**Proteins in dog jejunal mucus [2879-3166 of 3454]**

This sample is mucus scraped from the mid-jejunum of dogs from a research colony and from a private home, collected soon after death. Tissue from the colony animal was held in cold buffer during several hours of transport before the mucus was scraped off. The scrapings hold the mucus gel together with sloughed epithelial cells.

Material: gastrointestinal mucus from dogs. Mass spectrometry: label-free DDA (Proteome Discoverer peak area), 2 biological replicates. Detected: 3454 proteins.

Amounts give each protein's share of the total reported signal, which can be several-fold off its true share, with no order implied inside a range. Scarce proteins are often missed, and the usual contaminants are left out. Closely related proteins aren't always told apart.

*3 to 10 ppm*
A0A0A0MPE3 (IRG-type G domain-containing protein); A0A5F4CIT6 (Uncharacterized protein); A0A5F4CVM2 (Uncharacterized protein); A0A5F4D5I3 (Ig-like domain-containing protein); ABCD4 (ATP binding cassette subfamily D member 4); ABCG5 (ATP binding cassette subfamily G member 5); ABRACL (ABRA C-terminal like); ACADSB (Acyl-CoA dehydrogenase short/branched chain); ACBD3 (Acyl-CoA binding domain containing 3); ACSF3 (Acyl-CoA synthetase family member 3); ADD3 (Adducin 3); ADRM1 (Oxysterol-binding protein); AGL (Glycogen debranching enzyme); ALDH4A1 (Multifunctional fusion protein).
ALG11 (GDP-Man:Man(3)GlcNAc(2)-PP-Dol alpha-1,2-mannosyltransferase); ANKMY2 (Ankyrin repeat and MYND domain containing 2); ANKS1A (Ankyrin repeat and sterile alpha motif domain containing 1A); ANO8 (Anoctamin); APPL2 (Adaptor protein, phosphotyrosine interacting with PH domain and leucine zipper 2); ARFIP2 (ADP ribosylation factor interacting protein 2); ARID1A (AT-rich interaction domain 1A); ATG2A (Autophagy related 2A); ATP6AP2 (ATPase H+ transporting accessory protein 2); ATP7A (ATPase copper transporting alpha); ATXN2L (Ataxin 2 like); BCL7C (BAF chromatin remodeling complex subunit BCL7C); BDH2 (Uncharacterized protein); BIN3 (Bridging integrator 3).
BIRC6 (Baculoviral IAP repeat containing 6); BNIP1 (BCL2 interacting protein 1); C11H5orf15 (Chromosome 11 C5orf15 homolog); C12H6orf120 (Chromosome 12 C6orf120 homolog); C2CD5 (C2 calcium dependent domain containing 5); C7 (Complement C7); CAPN9 (Calpain 9); CARKD (ATP-dependent (S)-NAD(P)H-hydrate dehydratase); CC2D1A (Coiled-coil and C2 domain containing 1A); CCP110 (Centriolar coiled-coil protein 110); CD38 (CD38 molecule); CD63 (Tetraspanin); CDR2 (Cerebellar degeneration related protein 2); CFI (Complement factor I).
CLRN3 (Clarin 3); CNKSR1 (Connector enhancer of kinase suppressor of Ras 1); COA1 (Cytochrome c oxidase assembly factor 1 homolog); COMMD3 (RING-type domain-containing protein); COPS7A (COP9 signalosome subunit 7A); COPS7B (COP9 signalosome subunit 7B); CPSF7 (Cleavage and polyadenylation specific factor 7); CRNKL1 (Crooked neck pre-mRNA splicing factor 1); CTNNBL1 (Catenin beta like 1); CWF19L1 (CWF19 like 1, cell cycle control); DAO (D-amino acid oxidase); DCAF7 (DDB1 and CUL4 associated factor 7); DDI2 (Ubiquitin-like domain-containing protein); DHCR7 (7-dehydrocholesterol reductase).
DIAPH2 (Diaphanous related formin 2); DIDO1 (Death inducer-obliterator 1); DLG3 (Discs large MAGUK scaffold protein 3); DNAH8 (Dynein axonemal heavy chain 8); DNAJC9 (DnaJ heat shock protein family (Hsp40) member C9); DPP9 (Dipeptidyl peptidase 9); DRG2 (Developmentally regulated GTP binding protein 2); DTX3L (Deltex E3 ubiquitin ligase 3L); E2RTI9 (ACB domain-containing protein); ECSIT (ECSIT signalling integrator); EIF2B4 (Eukaryotic translation initiation factor 2B subunit delta); ELMOD2 (ELMO domain containing 2); EMC7 (ER membrane protein complex subunit 7); ENPP2 (Ectonucleotide pyrophosphatase/phosphodiesterase 2).
EPS15 (Epidermal growth factor receptor pathway substrate 15); EXOC1 (Exocyst complex component 1); EXOC3 (Exocyst complex component 3); F1PUL8 (Uncharacterized protein); F1PVF4 (Uncharacterized protein); FAM83G (Family with sequence similarity 83 member G); FDFT1 (Farnesyl-diphosphate farnesyltransferase 1); FDXR (NADPH:adrenodoxin oxidoreductase, mitochondrial); FMNL1 (Formin like 1); FMR1 (Fragile X mental retardation 1); FNBP1 (Formin binding protein 1); FNDC3A (Fibronectin type III domain containing 3A); FUOM (Uncharacterized protein); FXR2 (FMR1 autosomal homolog 2).
GBP6 (Guanylate binding protein family member 6); GCHFR (GTP cyclohydrolase I feedback regulator); GDE1 (Glycerophosphodiester phosphodiesterase 1); GFAP (Glial fibrillary acidic protein); GID8 (GID complex subunit 8 homolog); GIP (Gastric inhibitory polypeptide); GLB1 (Beta-galactosidase); GOLGA1 (Golgin A1); GRIPAP1 (GRIP1 associated protein 1); GRPEL1 (GrpE like 1, mitochondrial); GSK3A (Protein kinase domain-containing protein); GTF2F1 (Transcription initiation factor IIF subunit alpha); GTPBP1 (GTP binding protein 1); HACE1 (HECT domain and ankyrin repeat containing E3 ubiquitin protein ligase 1).
HAT1 (Histone acetyltransferase type B catalytic subunit); HEATR5B (HEAT repeat containing 5B); HECTD1 (HECT domain E3 ubiquitin protein ligase 1); HINT1 (HIT domain-containing protein); HSD17B2 (Hydroxysteroid 17-beta dehydrogenase 2); IPO4 (Importin 4); ITCH (E3 ubiquitin-protein ligase); KIAA1671; KIFBP (KIF1 binding protein); KLC2 (Kinesin light chain); LARP7 (La ribonucleoprotein domain family member 7); LRRC40 (Leucine rich repeat containing 40); LSR (Lipolysis stimulated lipoprotein receptor); LSS (Terpene cyclase/mutase family member).
LUM (Lumican); LYPD8 (LY6/PLAUR domain containing 8); M6PR (Mannose-6-phosphate receptor, cation dependent); MCAT (Malonyl-CoA-acyl carrier protein transacylase); MECR (Mitochondrial trans-2-enoyl-CoA reductase); MFSD6 (Major facilitator superfamily domain containing 6); MGAT4B (Alpha-1,3-mannosyl-glycoprotein 4-beta-N-acetylglucosaminyltransferase B); MMGT1 (Uncharacterized protein); MNDA (Myeloid cell nuclear differentiation antigen); MON2 (MON2 homolog, regulator of endosome-to-Golgi trafficking); MRPL47 (Mitochondrial ribosomal protein L47); MRPS14 (Uncharacterized protein); MRPS28 (Mitochondrial ribosomal protein S28); MTIF2 (Mitochondrial translational initiation factor 2).
MUTYH (MutY DNA glycosylase); MVD (Diphosphomevalonate decarboxylase); MYCBP (Uncharacterized protein); MYO1H (Myosin IH); NDOR1 (NADPH-dependent diflavin oxidoreductase 1); NDUFAF4 (NADH:ubiquinone oxidoreductase complex assembly factor 4); NELFB (Negative elongation factor complex member B); NPC1 (NPC intracellular cholesterol transporter 1); NSDHL (NAD(P) dependent steroid dehydrogenase-like); NSUN2 (NOP2/Sun RNA methyltransferase 2); NUP188 (Nucleoporin 188); NUP98 (Nucleoporin 98); PBRM1 (Polybromo 1); PDPK1 (3-phosphoinositide dependent protein kinase 1).
PGM3 (Phosphoglucomutase 3); PHPT1 (Phosphohistidine phosphatase 1); PIK3R1 (Phosphoinositide-3-kinase regulatory subunit 1); PLCG2 (Phosphoinositide phospholipase C); PLOD2 (Procollagen-lysine,2-oxoglutarate 5-dioxygenase 2); POLDIP3 (DNA polymerase delta interacting protein 3); POLR2H (RNA polymerase II subunit H); PPIG (Peptidylprolyl isomerase G); PPOX (Protoporphyrinogen oxidase); PPP2R5E (Serine/threonine-protein phosphatase 2A 56 kDa regulatory subunit); PRPF38A (Pre-mRNA-splicing factor 38A); PRPF4 (Pre-mRNA processing factor 4); PRUNE1 (Prune exopolyphosphatase 1); PSAT1 (Phosphoserine aminotransferase).
PTPRK (Protein tyrosine phosphatase receptor type K); RAB27B (RAB27B, member RAS oncogene family); RAB31 (RAB31, member RAS oncogene family); RBM10 (RNA binding motif protein 10); RBM26 (RNA binding motif protein 26); RBM27 (Uncharacterized protein); RBM3 (RNA binding motif protein 3); RMC1 (Regulator of MON1-CCZ1); RNF40 (E3 ubiquitin protein ligase); RPA1 (Replication protein A subunit); RPAP3 (RNA polymerase II associated protein 3); RRAGB (Ras-related GTP-binding protein); S100A5 (EF-hand domain-containing protein); SCG2 (Secretogranin II).
SEPTIN4 (Septin 4); SIPA1 (Signal-induced proliferation-associated 1); SLC27A6 (Solute carrier family 27 member 6); SLC39A7 (Zinc transporter SLC39A7); SMAD2 (Mothers against decapentaplegic homolog); SMAP2 (Small ArfGAP2); SMNDC1 (Survival motor neuron domain containing 1); SOD3 (Superoxide dismutase); SORL1 (Sortilin related receptor 1); SPAG9 (Sperm associated antigen 9); SRRM2 (Serine/arginine repetitive matrix 2); STAM2 (Signal transducing adaptor molecule 2); STK10 (Serine/threonine kinase 10); SUPT6H (Transcription elongation factor spt6).
TBC1D5 (TBC1 domain family member 5); TBCC (Tubulin folding cofactor C); TCERG1 (Transcription elongation regulator 1); THTPA (Thiamine-triphosphatase); TIMM29 (Translocase of inner mitochondrial membrane 29); TMEM30A (Cell cycle control protein); TMLHE (Trimethyllysine hydroxylase, epsilon); TNIK (TRAF2 and NCK interacting kinase); TOR1B (Torsin); TRAPPC2L (Trafficking protein particle complex 2 like); TRAPPC6A (Trafficking protein particle complex 6A); TRIM14 (Tripartite motif containing 14); UBAP2L (Ubiquitin associated protein 2 like); UBE2Z (Ubiquitin conjugating enzyme E2 Z).
USP16 (Ubiquitin carboxyl-terminal hydrolase 16); UTRN (Utrophin); VAC14 (VAC14 component of PIKFYVE complex); VAV1 (Vav guanine nucleotide exchange factor 1); VDR (Vitamin D receptor); VPS18 (VPS18 core subunit of CORVET and HOPS complexes); VWA8 (von Willebrand factor A domain containing 8); WDFY1 (WD repeat and FYVE domain containing 1); WDR19 (WD repeat domain 19); WTAP (WT1 associated protein); YTHDF3 (YTH N6-methyladenosine RNA binding protein 3).

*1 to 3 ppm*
A0A5F4CRY8 (Myotubularin phosphatase domain-containing protein); AAAS (Aladin WD repeat nucleoporin); AAK1 (AP2 associated kinase 1); ABCB10 (ATP binding cassette subfamily B member 10); ACSL3 (Acyl-CoA synthetase long chain family member 3); AGFG1 (ArfGAP with FG repeats 1); AKAP9 (A-kinase anchoring protein 9); AMPD2 (Adenosine monophosphate deaminase 2); APPL1 (Adaptor protein, phosphotyrosine interacting with PH domain and leucine zipper 1); AQR (RNA helicase aquarius); ARHGAP4 (Rho GTPase activating protein 4); ASXL1 (Kinesin-like protein); B3GNT6 (Hexosyltransferase); BSPRY (B-box and SPRY domain containing); CCDC134 (Coiled-coil domain containing 134); CLYBL (Citrate lyase beta like); COG6 (Conserved oligomeric Golgi complex subunit 6); CRYBG2 (Crystallin beta-gamma domain containing 2); CTPS1 (CTP synthase); D2HGDH (D-2-hydroxyglutarate dehydrogenase); DIS3 (DIS3 homolog, exosome endoribonuclease and 3'-5' exoribonuclease); DOCK6 (Dedicator of cytokinesis 6); DST (Dystonin); EIF2AK2 (Eukaryotic translation initiation factor 2-alpha kinase 2); EXOC8 (Exocyst complex component 8); GADD45GIP1 (GADD45G interacting protein 1); GNAI1 (G protein subunit alpha i1); GYS1 (Glycogen [starch] synthase); HERC4 (HECT and RLD domain containing E3 ubiquitin protein ligase 4).
HTT (Huntingtin); IFIT1 (Interferon induced protein with tetratricopeptide repeats 1); INPP5D (Inositol polyphosphate-5-phosphatase D); INSR (Tyrosine-protein kinase receptor); LAMB1 (Laminin subunit beta 1); LOC477508 (Uncharacterized protein); MICOS13 (MICOS complex subunit MIC13); MOSPD2 (Motile sperm domain containing 2); MRE11 (Double-strand break repair protein); MRPL18 (Mitochondrial ribosomal protein L18); MSH2 (MutS homolog 2); MTA3 (Metastasis associated 1 family member 3); N4BP1 (NEDD4 binding protein 1); NBAS (Neuroblastoma amplified sequence); NECAP1 (NECAP endocytosis associated 1); NEK7 (NIMA related kinase 7); NGLY1 (N-glycanase 1); NUDCD1 (NudC domain containing 1); NUP214 (Nucleoporin 214); OS9 (OS9 endoplasmic reticulum lectin); PDE4DIP (Phosphodiesterase 4D interacting protein); PIGK (GPI-anchor transamidase); PPIL2 (Peptidylprolyl isomerase like 2); PPME1 (Protein phosphatase methylesterase 1); PPWD1 (Peptidylprolyl isomerase domain and WD repeat containing 1); PRPF31 (Nop domain-containing protein); PTP4A1 (Protein tyrosine phosphatase 4A1); PTP4A2 (Protein tyrosine phosphatase 4A2); RBM17 (RNA binding motif protein 17).
SAAL1 (Serum amyloid A like 1); SAMHD1 (SAM and HD domain containing deoxynucleoside triphosphate triphosphohydrolase 1); SCLY (Selenocysteine lyase); SEC16A (Protein transport protein sec16); SH3BP1 (SH3 domain binding protein 1); SHC1 (SHC adaptor protein 1); SLC35E1 (Solute carrier family 35 member E1); SMARCB1 (SWI/SNF-related matrix-associated actin-dependent regulator of chromatin subfamily B member 1); SMC2 (Structural maintenance of chromosomes protein); SPART (Spartin); SPRYD4 (SPRY domain containing 4); SPTBN2 (Spectrin beta chain); SREK1 (Splicing regulatory glutamic acid and lysine rich protein 1); SRPK2 (SRSF protein kinase 2); STAU2 (Staufen double-stranded RNA binding protein 2); SUN2 (Sad1 and UNC84 domain containing 2); SVIL (Supervillin); TBC1D23 (TBC1 domain family member 23); TTC7A (Tetratricopeptide repeat domain 7A); UBE4B (Ubiquitination factor E4B); UPB1 (Beta-ureidopropionase 1); USP3 (Ubiquitin carboxyl-terminal hydrolase); VPS16 (VPS16 core subunit of CORVET and HOPS complexes).